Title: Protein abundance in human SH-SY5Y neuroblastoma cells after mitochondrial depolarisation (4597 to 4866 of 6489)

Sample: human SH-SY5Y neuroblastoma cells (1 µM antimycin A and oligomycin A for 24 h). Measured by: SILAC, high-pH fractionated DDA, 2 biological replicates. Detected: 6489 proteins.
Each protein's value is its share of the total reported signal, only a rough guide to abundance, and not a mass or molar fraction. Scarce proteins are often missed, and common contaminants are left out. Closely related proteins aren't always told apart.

gene,protein id,description,abundance (ppm),found in
PPP2R2D,Q66LE6,Serine/threonine-protein phosphatase 2A 55 kDa regulatory subunit B delta isoform,4.8,2/2
ZNF740,Q8NDX6,Zinc finger protein 740,4.8,2/2
ANAPC5,Q9UJX4,Anaphase-promoting complex subunit 5,4.8,2/2
GOLGA5,Q8TBA6,Golgin subfamily A member 5,4.8,2/2
KBTBD2,Q8IY47,Kelch repeat and BTB domain-containing protein 2,4.8,2/2
RNF113A,O15541,E3 ubiquitin-protein ligase RNF113A,4.8,2/2
MAP2K3,P46734,Dual specificity mitogen-activated protein kinase kinase 3,4.8,2/2
NDC80,O14777,Kinetochore protein NDC80 homolog,4.8,2/2
ATN1,P54259,Atrophin-1,4.8,2/2
UBXN6,Q9BZV1,UBX domain-containing protein 6,4.8,2/2
NFIA,Q12857,Nuclear factor 1 A-type,4.8,2/2
C1D,Q13901,Nuclear nucleic acid-binding protein C1D,4.8,2/2
UQCC4,Q4G0I0,Ubiquinol-cytochrome c reductase complex assembly factor 4,4.8,2/2
PIAS2,O75928,E3 SUMO-protein ligase PIAS2,4.8,2/2
PI4KA,P42356,Phosphatidylinositol 4-kinase alpha,4.7,2/2
RAPGEF2,Q9Y4G8,Rap guanine nucleotide exchange factor 2,4.7,2/2
PRDM10,Q9NQV6,PR domain zinc finger protein 10,4.7,2/2
SERINC1,Q9NRX5,Serine incorporator 1,4.7,2/2
POLR3F,Q9H1D9,DNA-directed RNA polymerase III subunit RPC6,4.7,2/2
A0A494C1G7,A0A494C1G7,,4.7,2/2
ERGIC2,Q96RQ1,Endoplasmic reticulum-Golgi intermediate compartment protein 2,4.7,2/2
ASCC1,Q8N9N2,Activating signal cointegrator 1 complex subunit 1,4.7,2/2
TMEM201,Q5SNT2,Transmembrane protein 201,4.7,2/2
GNB1L,Q9BYB4,Guanine nucleotide-binding protein subunit beta-like protein 1,4.7,2/2
PROS1,P07225,Vitamin K-dependent protein S,4.7,2/2
SIN3B,O75182,Paired amphipathic helix protein Sin3b,4.7,2/2
SETD1A,O15047,Histone-lysine N-methyltransferase SETD1A,4.7,2/2
TTC39C,Q8N584,Tetratricopeptide repeat protein 39C,4.7,2/2
TRAPPC5,Q8IUR0,Trafficking protein particle complex subunit 5,4.7,2/2
PLSCR3,Q9NRY6,Phospholipid scramblase 3,4.7,2/2
REEP4,Q9H6H4,Receptor expression-enhancing protein 4,4.7,2/2
POLR1D,P0DPB6,DNA-directed RNA polymerases I and III subunit RPAC2,4.7,2/2
IMPACT,Q9P2X3,Protein IMPACT,4.7,2/2
C2CD2L,O14523,Phospholipid transfer protein C2CD2L,4.7,2/2
NUDT12,Q9BQG2,NAD-capped RNA hydrolase NUDT12,4.6,2/2
NCK2,O43639,Cytoplasmic protein NCK2,4.6,2/2
SPECC1L,Q69YQ0,Cytospin-A,4.6,2/2
TDRD3,Q9H7E2,Tudor domain-containing protein 3,4.6,2/2
LIPA,P38571,Lysosomal acid lipase/cholesteryl ester hydrolase,4.6,2/2
SLC39A6,Q13433,Zinc transporter ZIP6,4.6,2/2
MRPL34,Q9BQ48,Large ribosomal subunit protein bL34m,4.6,2/2
IFT81,Q8WYA0,Intraflagellar transport protein 81 homolog,4.6,2/2
CYP7B1,O75881,Cytochrome P450 7B1,4.6,2/2
HMGXB4,Q9UGU5,HMG domain-containing protein 4,4.6,2/2
TIMM23/TIMM23B,O14925,Mitochondrial import inner membrane translocase subunit Tim23,4.6,2/2
NECAP1,Q8NC96,Adaptin ear-binding coat-associated protein 1,4.6,2/2
CENPK,Q9BS16,Centromere protein K,4.6,2/2
PTDSS2,Q9BVG9,Phosphatidylserine synthase 2,4.6,2/2
GGT7,Q9UJ14,Glutathione hydrolase 7,4.6,2/2
NTAQ1,Q96HA8,Protein N-terminal glutamine amidohydrolase,4.6,2/2
SCAMP4,Q969E2,Secretory carrier-associated membrane protein 4,4.6,2/2
SLC38A9,Q8NBW4,Neutral amino acid transporter 9,4.6,2/2
EML1,O00423,Echinoderm microtubule-associated protein-like 1,4.6,2/2
SETDB1,Q15047,Histone-lysine N-methyltransferase SETDB1,4.6,2/2
SIRT6,Q8N6T7,NAD-dependent protein deacylase sirtuin-6,4.6,2/2
LIN28B,Q6ZN17,Protein lin-28 homolog B,4.6,2/2
ATRAID,Q6UW56,All-trans retinoic acid-induced differentiation factor,4.6,2/2
YJU2,Q9BW85,Splicing factor YJU2,4.5,2/2
SNAP23,O00161,Synaptosomal-associated protein 23,4.5,2/2
PHRF1,Q9P1Y6,PHD and RING finger domain-containing protein 1,4.5,2/2
IQCB1,Q15051,IQ calmodulin-binding motif-containing protein 1,4.5,2/2
ARFGEF2,Q9Y6D5,Brefeldin A-inhibited guanine nucleotide-exchange protein 2,4.5,2/2
RSPRY1,Q96DX4,RING finger and SPRY domain-containing protein 1,4.5,2/2
DUS3L,Q96G46,tRNA-dihydrouridine(47) synthase [NAD(P)(+)]-like,4.5,2/2
ZNF384,Q8TF68,Zinc finger protein 384,4.5,2/2
PRKRIP1,Q9H875,PRKR-interacting protein 1,4.5,2/2
PXN,P49023,Paxillin,4.5,2/2
EIF4ENIF1,Q9NRA8,Eukaryotic translation initiation factor 4E transporter,4.5,2/2
FECH,P22830,"Ferrochelatase, mitochondrial",4.4,2/2
SGF29,Q96ES7,SAGA-associated factor 29,4.4,2/2
NUMBL,Q9Y6R0,Numb-like protein,4.4,2/2
SDR39U1,Q9NRG7,Epimerase family protein SDR39U1,4.4,2/2
ARB2A,Q8WUF8,Cotranscriptional regulator ARB2A,4.4,2/2
PAAT,Q9H8K7,ATPase PAAT,4.4,2/2
GRK6,P43250,G protein-coupled receptor kinase 6,4.4,2/2
SS18L1,O75177,Calcium-responsive transactivator,4.4,2/2
NDUFAF7,Q7L592,"Protein arginine methyltransferase NDUFAF7, mitochondrial",4.4,2/2
IQSEC1,Q6DN90,IQ motif and SEC7 domain-containing protein 1,4.4,2/2
MYD88,Q99836,Myeloid differentiation primary response protein MyD88,4.4,2/2
FIBP,O43427,Acidic fibroblast growth factor intracellular-binding protein,4.4,2/2
LMBRD2,Q68DH5,G-protein coupled receptor-associated protein LMBRD2,4.4,2/2
LMBR1,Q8WVP7,Limb region 1 protein homolog,4.4,2/2
NCAPH2,Q6IBW4,Condensin-2 complex subunit H2,4.4,2/2
PDE4D,Q08499,"3',5'-cyclic-AMP phosphodiesterase 4D",4.4,2/2
ELAPOR2,A8MWY0,Endosome/lysosome-associated apoptosis and autophagy regulator family member 2,4.4,2/2
ABCC4,O15439,ATP-binding cassette sub-family C member 4,4.4,2/2
RAPGEF6,D6RE77,Rap guanine nucleotide exchange factor 6,4.4,2/2
SMC1B,Q8NDV3,Structural maintenance of chromosomes protein 1B,4.4,2/2
PNPLA8,Q9NP80,Calcium-independent phospholipase A2-gamma,4.4,2/2
CHURC1-FNTB,B4DL54,Protein farnesyltransferase subunit beta,4.4,2/2
UBE2G1,P62253,Ubiquitin-conjugating enzyme E2 G1,4.4,2/2
UBP1,Q9NZI7,Upstream-binding protein 1,4.4,2/2
NSMCE2,Q96MF7,E3 SUMO-protein ligase NSE2,4.4,2/2
GRK3,P35626,G protein-coupled receptor kinase 3,4.4,2/2
STK10,O94804,Serine/threonine-protein kinase 10,4.3,2/2
NCOR2,Q9Y618,Nuclear receptor corepressor 2,4.3,2/2
TOE1,Q96GM8,Target of EGR1 protein 1,4.3,2/2
ITSN2,Q9NZM3,Intersectin-2,4.3,2/2
NOL8,Q76FK4,Nucleolar protein 8,4.3,2/2
PLCD1,P51178,"1-phosphatidylinositol 4,5-bisphosphate phosphodiesterase delta-1",4.3,2/2
CNNM4,Q6P4Q7,Metal transporter CNNM4,4.3,2/2
MANEAL,Q5VSG8,"Glycoprotein endo-alpha-1,2-mannosidase-like protein",4.3,2/2
CD99,P14209,CD99 antigen,4.3,2/2
CERS1,P27544,Ceramide synthase 1,4.3,2/2
FHL3,Q13643,Four and a half LIM domains protein 3,4.3,2/2
GATD1,Q8NB37,Glutamine amidotransferase-like class 1 domain-containing protein 1,4.3,2/2
USP3,Q9Y6I4,Ubiquitin carboxyl-terminal hydrolase 3,4.3,2/2
ZNF148,Q9UQR1,Zinc finger protein 148,4.3,2/2
LRRC20,Q8TCA0,Leucine-rich repeat-containing protein 20,4.3,2/2
KDELR1,P24390,ER lumen protein-retaining receptor 1,4.3,1/2
ARHGAP5,Q13017,Rho GTPase-activating protein 5,4.3,2/2
PSMG1,O95456,Proteasome assembly chaperone 1,4.2,2/2
CAND2,O75155,Cullin-associated NEDD8-dissociated protein 2,4.2,2/2
AGO1,Q9UL18,Protein argonaute-1,4.2,2/2
NSMAF,Q92636,Protein FAN,4.2,2/2
ATP9A,O75110,Probable phospholipid-transporting ATPase IIA,4.2,2/2
RACGAP1,Q9H0H5,Rac GTPase-activating protein 1,4.2,2/2
MTMR14,Q8NCE2,"Phosphatidylinositol-3,5-bisphosphate 3-phosphatase MTMR14",4.2,2/2
ASF1B,Q9NVP2,Histone chaperone ASF1B,4.2,2/2
TTC5,Q8N0Z6,Tetratricopeptide repeat protein 5,4.2,2/2
ARK2N,Q96B23,Protein ARK2N,4.2,2/2
ENDOD1,O94919,Endonuclease domain-containing 1 protein,4.2,2/2
TPPP,O94811,Tubulin polymerization-promoting protein,4.2,2/2
THSD7A,Q9UPZ6,Thrombospondin type-1 domain-containing protein 7A,4.2,2/2
PMF1,Q6P1K2,Polyamine-modulated factor 1,4.2,2/2
ZNG1F/ZNG1C/ZNG1E/…,Q4V339,Zinc-regulated GTPase metalloprotein activator 1F,4.2,2/2
ELP5,Q8TE02,Elongator complex protein 5,4.2,2/2
PRKG1,Q13976,cGMP-dependent protein kinase 1,4.2,1/2
NTHL1,P78549,Endonuclease III-like protein 1,4.2,2/2
LIG4,P49917,DNA ligase 4,4.2,2/2
CACTIN,Q8WUQ7,Splicing factor Cactin,4.2,2/2
BORCS6,Q96GS4,BLOC-1-related complex subunit 6,4.2,2/2
TMEM230,Q96A57,Transmembrane protein 230,4.2,2/2
HAUS2,Q9NVX0,HAUS augmin-like complex subunit 2,4.1,2/2
SIK3,Q9Y2K2,Serine/threonine-protein kinase SIK3,4.1,2/2
SURF1,Q15526,Surfeit locus protein 1,4.1,2/2
EFNB2,P52799,Ephrin-B2,4.1,2/2
STX7,O15400,Syntaxin-7,4.1,2/2
ZNF579,Q8NAF0,Zinc finger protein 579,4.1,2/2
CTSL,P07711,Procathepsin L,4.1,2/2
PGAM2,P15259,Phosphoglycerate mutase 2,4.1,2/2
CISD3,P0C7P0,"CDGSH iron-sulfur domain-containing protein 3, mitochondrial",4.1,2/2
SIAE,Q9HAT2,Sialate O-acetylesterase,4.1,2/2
IKBKG,Q9Y6K9,NF-kappa-B essential modulator,4.1,2/2
CCDC9,Q9Y3X0,Coiled-coil domain-containing protein 9,4.1,2/2
ACE,P12821,Angiotensin-converting enzyme,4.1,2/2
STAM2,O75886,Signal transducing adapter molecule 2,4.1,2/2
REEP6,Q96HR9,Receptor expression-enhancing protein 6,4.1,2/2
ORMDL2,Q53FV1,ORM1-like protein 2,4.1,2/2
PI4KB,Q9UBF8,Phosphatidylinositol 4-kinase beta,4.1,2/2
DYM,Q7RTS9,Dymeclin,4.1,2/2
FAM118B,Q9BPY3,Protein FAM118B,4.1,2/2
PLXNA1,Q9UIW2,Plexin-A1,4.1,2/2
WDR13,Q9H1Z4,WD repeat-containing protein 13,4.1,2/2
FOXJ3,Q9UPW0,Forkhead box protein J3,4.1,2/2
CCDC91,Q7Z6B0,Coiled-coil domain-containing protein 91,4.1,2/2
CEPT1,Q9Y6K0,Choline/ethanolaminephosphotransferase 1,4.1,2/2
GMIP,Q9P107,GEM-interacting protein,4.1,2/2
CRBN,Q96SW2,Protein cereblon,4,2/2
SLC44A1,Q8WWI5,Choline transporter-like protein 1,4,2/2
MRTFB,Q9ULH7,Myocardin-related transcription factor B,4,2/2
STEEP1,Q9H5V9,STING ER exit protein,4,2/2
DDR2,Q16832,Discoidin domain-containing receptor 2,4,2/2
PARL,Q9H300,"Presenilin-associated rhomboid-like protein, mitochondrial",4,2/2
GTPBP3,Q969Y2,"5-taurinomethyluridine-[tRNA] synthase subunit GTPB3, mitochondrial",4,2/2
ACAD8,Q9UKU7,"Isobutyryl-CoA dehydrogenase, mitochondrial",4,2/2
MRPS24,Q96EL2,Small ribosomal subunit protein uS3m,4,2/2
CASP6,P55212,Caspase-6,4,2/2
SLC39A14,Q15043,Metal cation symporter ZIP14,4,2/2
ZNF460,Q14592,Zinc finger protein 460,4,2/2
CBFA2T2,O43439,Protein CBFA2T2,4,2/2
CELF4,Q9BZC1,CUGBP Elav-like family member 4,4,2/2
PGGT1B,P53609,Geranylgeranyl transferase type-1 subunit beta,4,2/2
REC8,O95072,Meiotic recombination protein REC8 homolog,4,2/2
SYVN1,Q86TM6,E3 ubiquitin-protein ligase synoviolin,4,2/2
CASP2,P42575,Caspase-2,4,2/2
HEMK2,Q9Y5N5,Methyltransferase HEMK2,3.9,2/2
MLF2,Q15773,Myeloid leukemia factor 2,3.9,2/2
MED8,Q96G25,Mediator of RNA polymerase II transcription subunit 8,3.9,2/2
ACOT8,O14734,Acyl-coenzyme A thioesterase 8,3.9,2/2
STAMBPL1,Q96FJ0,AMSH-like protease,3.9,2/2
SPARC,P09486,SPARC,3.9,2/2
GSTCD,Q8NEC7,Glutathione S-transferase C-terminal domain-containing protein,3.9,2/2
DIP2A,Q14689,Disco-interacting protein 2 homolog A,3.9,2/2
ANKRD54,Q6NXT1,Ankyrin repeat domain-containing protein 54,3.9,2/2
VAT1L,Q9HCJ6,Synaptic vesicle membrane protein VAT-1 homolog-like,3.9,2/2
EIF2D,P41214,Eukaryotic translation initiation factor 2D,3.9,2/2
CD2AP,Q9Y5K6,CD2-associated protein,3.9,2/2
EIF1AD,Q8N9N8,Probable RNA-binding protein EIF1AD,3.9,2/2
AP1G2,O75843,AP-1 complex subunit gamma-like 2,3.9,2/2
HDAC4,P56524,Histone deacetylase 4,3.9,2/2
GHITM,Q9H3K2,Growth hormone-inducible transmembrane protein,3.9,2/2
HLTF,Q14527,Helicase-like transcription factor,3.9,2/2
CHTF18,Q8WVB6,Chromosome transmission fidelity protein 18 homolog,3.9,2/2
SETD7,Q8WTS6,Histone-lysine N-methyltransferase SETD7,3.9,2/2
RNF123,Q5XPI4,E3 ubiquitin-protein ligase RNF123,3.9,2/2
MBD2,Q9UBB5,Methyl-CpG-binding domain protein 2,3.9,2/2
METTL9,Q9H1A3,Protein-L-histidine N-pros-methyltransferase,3.9,2/2
CYTH1,Q15438,Cytohesin-1,3.9,2/2
RPP40,O75818,Ribonuclease P protein subunit p40,3.9,2/2
ST7,Q9NRC1,Suppressor of tumorigenicity 7 protein,3.9,2/2
SEC11C,Q9BY50,Signal peptidase complex catalytic subunit SEC11C,3.9,2/2
NUDT4/NUDT4B,Q9NZJ9,Diphosphoinositol polyphosphate phosphohydrolase 2,3.9,2/2
UBAC1,Q9BSL1,Ubiquitin-associated domain-containing protein 1,3.9,2/2
RIPK1,Q13546,Receptor-interacting serine/threonine-protein kinase 1,3.9,2/2
SMG5,Q9UPR3,Nonsense-mediated mRNA decay factor SMG5,3.9,2/2
PRR12,Q9ULL5,Proline-rich protein 12,3.9,2/2
HAUS4,Q9H6D7,HAUS augmin-like complex subunit 4,3.8,2/2
DNAJC12,Q9UKB3,DnaJ homolog subfamily C member 12,3.8,2/2
GLMP,Q8WWB7,Glycosylated lysosomal membrane protein,3.8,2/2
TAF7,Q15545,Transcription initiation factor TFIID subunit 7,3.8,2/2
WDR55,Q9H6Y2,WD repeat-containing protein 55,3.8,2/2
TSR2,Q969E8,Pre-rRNA-processing protein TSR2 homolog,3.8,2/2
SRSF8,Q9BRL6,Serine/arginine-rich splicing factor 8,3.8,2/2
RFLNB,Q8N5W9,Refilin-B,3.8,2/2
USP16,Q9Y5T5,Ubiquitin carboxyl-terminal hydrolase 16,3.8,2/2
ZCRB1,Q8TBF4,Zinc finger CCHC-type and RNA-binding motif-containing protein 1,3.8,2/2
APTX,Q7Z2E3,Aprataxin,3.8,2/2
GTF2H5,Q6ZYL4,General transcription factor IIH subunit 5,3.8,2/2
NDUFS4,O43181,"NADH dehydrogenase [ubiquinone] iron-sulfur protein 4, mitochondrial",3.8,2/2
PHKG2,P15735,"Phosphorylase b kinase gamma catalytic chain, liver/testis isoform",3.8,2/2
EPHA2,P29317,Ephrin type-A receptor 2,3.8,2/2
TAF6L,Q9Y6J9,TAF6-like RNA polymerase II p300/CBP-associated factor-associated factor 65 kDa subunit 6L,3.8,2/2
RRAS2,P62070,Ras-related protein R-Ras2,3.8,2/2
GIPC1,O14908,PDZ domain-containing protein GIPC1,3.8,2/2
NMT2,O60551,Glycylpeptide N-tetradecanoyltransferase 2,3.7,2/2
MORC3,Q14149,MORC family CW-type zinc finger protein 3,3.7,2/2
IRF3,Q14653,Interferon regulatory factor 3,3.7,2/2
KRIT1,O00522,Krev interaction trapped protein 1,3.7,2/2
POLG,P54098,DNA polymerase subunit gamma-1,3.7,2/2
MT-ND4,P03905,NADH-ubiquinone oxidoreductase chain 4,3.7,2/2
ACAD11,Q709F0,Acyl-CoA dehydrogenase family member 11,3.7,2/2
REXO2,Q9Y3B8,"Oligoribonuclease, mitochondrial",3.7,2/2
ZNF185,O15231,Zinc finger protein 185,3.7,2/2
DAGLB,Q8NCG7,Diacylglycerol lipase-beta,3.7,2/2
FCSK,Q8N0W3,L-fucose kinase,3.7,2/2
MAP6,Q96JE9,Microtubule-associated protein 6,3.7,2/2
DPH1,Q9BZG8,2-(3-amino-3-carboxypropyl)histidine synthase subunit 1,3.7,2/2
TAF12,Q16514,Transcription initiation factor TFIID subunit 12,3.7,2/2
RASA2,Q15283,Ras GTPase-activating protein 2,3.7,2/2
MAEA,Q7L5Y9,E3 ubiquitin-protein transferase MAEA,3.7,2/2
EXTL2,Q9UBQ6,Exostosin-like 2,3.7,2/2
TMEM115,Q12893,Transmembrane protein 115,3.7,2/2
STK32C,Q86UX6,Serine/threonine-protein kinase 32C,3.7,2/2
BEND3,Q5T5X7,BEN domain-containing protein 3,3.7,2/2
PCGF2,P35227,Polycomb group RING finger protein 2,3.7,2/2
RBM7,Q9Y580,RNA-binding protein 7,3.7,2/2
UNC5C,O95185,Netrin receptor UNC5C,3.7,2/2
CASP7,P55210,Caspase-7,3.7,2/2
UBE2S,Q16763,Ubiquitin-conjugating enzyme E2 S,3.7,2/2
ZNF704,Q6ZNC4,Zinc finger protein 704,3.7,2/2
EML6,Q6ZMW3,Echinoderm microtubule-associated protein-like 6,3.7,1/2
STX3,Q13277,Syntaxin-3,3.6,2/2
ADAMTS1,Q9UHI8,A disintegrin and metalloproteinase with thrombospondin motifs 1,3.6,2/2
NOVA1,P51513,RNA-binding protein Nova-1,3.6,2/2
MICU1,Q9BPX6,"Calcium uptake protein 1, mitochondrial",3.6,2/2
SUPT7L,O94864,STAGA complex 65 subunit gamma,3.6,2/2
TRAPPC1,Q9Y5R8,Trafficking protein particle complex subunit 1,3.6,2/2
GOPC,Q9HD26,Golgi-associated PDZ and coiled-coil motif-containing protein,3.6,2/2
APAF1,O14727,Apoptotic protease-activating factor 1,3.6,2/2
MPC2,O95563,Mitochondrial pyruvate carrier 2,3.6,2/2
DFFB,O76075,DNA fragmentation factor subunit beta,3.6,2/2
PPP1R21,Q6ZMI0,Protein phosphatase 1 regulatory subunit 21,3.6,2/2
TCF20,Q9UGU0,Transcription factor 20,3.6,2/2
MOB3A,Q96BX8,MOB kinase activator 3A,3.6,2/2
TMEM160,Q9NX00,Transmembrane protein 160,3.6,2/2
NDRG2,Q9UN36,Protein NDRG2,3.6,2/2
TSTD1,Q8NFU3,Thiosulfate:glutathione sulfurtransferase,3.6,2/2
RBSN,Q9H1K0,Rabenosyn-5,3.6,2/2
Q96M66,Q96M66,Putative uncharacterized protein FLJ32790,3.6,1/2